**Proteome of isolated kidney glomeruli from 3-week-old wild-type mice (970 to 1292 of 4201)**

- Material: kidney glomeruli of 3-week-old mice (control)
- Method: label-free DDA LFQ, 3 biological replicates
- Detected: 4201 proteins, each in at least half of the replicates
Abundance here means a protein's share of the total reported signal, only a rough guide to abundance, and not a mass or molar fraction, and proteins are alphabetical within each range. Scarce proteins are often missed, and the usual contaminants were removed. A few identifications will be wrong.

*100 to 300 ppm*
- Aars1
- Abce1
- Acad10
- Acad8
- Acat2
- Acot13
- Acox2
- Acsf2
- Acsf3
- Acsm1
- Actr1a
- Add3
- Adh1
- Adhfe1
- Adk
- Adsl
- Afdn
- Agpat3
- Agps
- Ak4
- Akap12
- Akr1c21
- Aldh5a1
- Aldh8a1
- Amacr
- Ano6
- Anp32b
- Anp32e
- Apool
- Aqp1
- Arf4
- Arf6
- Arglu1
- Arhgef12
- Arhgef16
- Arhgef18
- Arl8b
- Asph
- Atic
- Atp5f1e
- Auh
- Bcap31
- Bckdha
- Bdh2
- Blvra
- Bzw1
- Caprin1
- Capza1
- Cast
- Ccar2
- Cd36
- Cdc37
- Cdh16
- Clta
- Cluh
- Clybl
- Cnbp
- Cnpy2
- Cpne1
- Crk
- Crocc
- Crot
- Csnk2a1
- Csrp2
- Ctbp1
- Cyp20a1
- Cyp4a14
- Daam2
- Dad1
- Dao
- Dcps
- Ddx21
- Dkc1
- Dlg1
- Dnajb11
- Dnajc3
- Dpep1
- Dpp3
- Dpysl3
- Dsp
- Dusp3
- Dync1i2
- Ebp
- Ecpas
- Eif3d
- Eif3i
- Eif3m
- Eif4b
- Eif4g2
- Eif5b
- Eml1
- Epb41l5
- Erap1
- Erc1
- Esyt2
- Etf1
- Fahd2a
- Farp1
- Farsb
- Fasn
- Fbl
- Fbn1
- Fcsk
- Fhod1
- Flii
- Fnbp1l
- Folh1
- Folr1
- Fryl
- Ftl1
- G3bp1
- Galm
- Gars1
- Gart
- Glyat
- Gmps
- Gnai3
- Golgb1
- Grpel1
- Gspt1
- Gstk1
- Gstm5
- Gstt1
- H3-3a/H3-5
- Hars1
- Hebp1
- Hibadh
- Hint2
- Hnrnpll
- Hpcal1
- Hsd17b11
- Hsd17b12
- Hsd3b4
- Hsdl2
- Hspa12b
- Huwe1
- Iars1
- Igfbp7
- Ilf2
- Isoc1
- Itga8
- Iws1
- Kctd12
- Khdrbs1
- Khk
- Klc1
- Klk1
- Krt18
- Lamp1
- Lgals1
- Lipa
- Lrrc59
- Luc7l2
- M6pr
- Magoh/Magohb
- Magt1
- Manf
- Map2k1
- Mapk3
- Mapre1
- Mars1
- Mat2a
- Mep1a
- Mesd
- Metap2
- Mprip
- Mri1
- Mta2
- Mtnd5
- Mtx1
- Myo1b
- Naca
- Nans
- Nap1l1
- Nap1l4
- Nccrp1
- Nceh1
- Ndufa11
- Ndufa2
- Ndufb4
- Ndufb7
- Ndufb8
- Ndufc2
- Ndufv2
- Nedd4
- Nipsnap1
- Nmt1
- Nop58
- Nptn
- Nqo1
- Nsfl1c
- Nucks1
- Nudc
- Nudt19
- Nup205
- Nup210
- Osbp
- Otub1
- Pakap
- Palld
- Parp1
- Pawr
- Pbld1
- Pcyox1
- Pdcd10
- Pdhx
- Pds5b
- Pecr
- Pfkl
- Pitpnb
- Plaa
- Plin3
- Plscr1
- Polr2a
- Por
- Ppa1
- Ppp1cb
- Prkacb
- Prkar2a
- Prkca
- Prmt1
- Prpf19
- Prps2
- Prxl2a
- Psma2
- Psmb3
- Psmb4
- Psmb5
- Psmb6
- Psmc3
- Psmd12
- Psme2
- Psph
- Ptges2
- Ptgr2
- Ptms
- Ptpa
- Pxn
- Qars1
- Rab21
- Rala
- Ranbp1
- Rasip1
- Rbm8a
- Reep5
- Ren1/Ren2
- Ripor1
- Rnpep
- Rock1
- Rock2
- Rpl36
- Rpl36a
- Rplp1
- Rps15
- Rps27l
- Rps6ka3
- Rras2
- Ruvbl1
- S100a10
- Sae1
- Sarnp
- Scrn2
- Septin4
- Septin8
- Sf3b2
- Sfxn1
- Shank3
- Shmt1
- Skp1
- Slc12a2
- Slc22a8
- Slc3a1
- Slc44a2
- Slc8a1
- Slk
- Smarca5
- Snap23
- Snrpa1
- Snrpd1
- Snx3
- Snx5
- Sorbs1
- Sorbs3
- Spag9
- Sptbn2
- Srrt
- Ssr4
- Stk26
- Sub1
- Sun2
- Sypl1
- Tagln
- Tecr
- Tgfb1i1
- Tgm2
- Thnsl2
- Thop1
- Tmed2
- Tmed9
- Tmt1b
- Tnpo1
- Tomm70
- Tpd52l2
- Tsn
- Tspan8
- Tst
- Tuba1a/Tuba3a
- Tuba4a
- Txnrd1
- U2af2
- Uba2
- Ubtf
- Ubxn1
- Uchl1
- Umod
- Usp9x
- Vapa
- Vapb
- Vasp
- Vat1
- Xpnpep1
- Xylb
- Zmpste24